5565156, Uncharacterized protein in Aedes aegypti

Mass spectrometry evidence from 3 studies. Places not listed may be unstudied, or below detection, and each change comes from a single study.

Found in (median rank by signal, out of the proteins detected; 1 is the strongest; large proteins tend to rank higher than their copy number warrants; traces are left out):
• testis (Aedes aegypti with Wolbachia pipientis) [rank 72 of 2400 (1 study)]
• larva [rank 87 of 860 (1 study)]
• embryo (Aedes aegypti with Wolbachia pipientis) [rank 97 of 1000 (1 study)]
• midgut [rank 270 of 2900 (1 study)]
• adult female [rank 120 of 450 (1 study)]